Salmo salar Tubulin alpha chain (LOC100380681)

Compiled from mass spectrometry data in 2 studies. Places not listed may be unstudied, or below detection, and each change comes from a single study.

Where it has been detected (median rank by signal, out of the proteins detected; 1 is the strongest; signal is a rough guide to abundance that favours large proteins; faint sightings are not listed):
telencephalon: rank 2 of 9700 (1 study)
optic tectum: rank 2 of 9400 (1 study)
cerebellum: rank 2 of 9300 (1 study)
medulla oblongata: rank 2 of 9100 (1 study)
pituitary gland: rank 8 of 9400 (1 study)
skin mucus: rank 490 of 860 (1 study)